Blood plasma of haptoglobin-knockout versus C57BL/6 mice during Trypanosoma brucei infection

Haptoglobin-knockout (Hp-/-) and C57BL/6 control mice were infected with Trypanosoma brucei brucei lacking the haptoglobin–haemoglobin receptor (HpHbR), and plasma was taken 5 days later, at the first peak of parasitaemia. Haptoglobin binds free haemoglobin and is normally induced as an acute-phase protein during infection.

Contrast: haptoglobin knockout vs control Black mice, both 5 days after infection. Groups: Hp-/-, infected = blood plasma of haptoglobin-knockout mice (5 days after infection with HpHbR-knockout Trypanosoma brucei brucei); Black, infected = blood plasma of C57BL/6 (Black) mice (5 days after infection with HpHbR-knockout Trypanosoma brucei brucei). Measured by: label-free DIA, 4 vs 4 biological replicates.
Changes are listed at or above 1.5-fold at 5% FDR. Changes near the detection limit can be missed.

Of 1272 proteins tested, none was higher and 1 lower in “Hp-/-, infected” than in “Black, infected”.

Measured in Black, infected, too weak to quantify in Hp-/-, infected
• Hp, Haptoglobin | 4/4 replicates

Haptoglobin was detected only in plasma from infected control mice, as expected for the knockout.